**Fjoh_0885 – Outer membrane protein beta-barrel domain-containing protein, Flavobacterium johnsoniae**

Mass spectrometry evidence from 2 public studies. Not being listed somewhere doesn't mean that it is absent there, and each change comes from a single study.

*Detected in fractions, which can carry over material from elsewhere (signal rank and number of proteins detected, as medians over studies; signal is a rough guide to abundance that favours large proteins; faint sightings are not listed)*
- cultured cells, outer membrane; rank 57 of 1800 (1 study)
- cultured cells, membranes; rank 320 of 1600 (1 study)

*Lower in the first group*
- BamA depletion (aTC removed 6 h) vs BamA induced (with aTC) — membranes of Flavobacterium johnsoniae UW101 bamA depletion strain grown in CYE medium — 2.7× (n=3)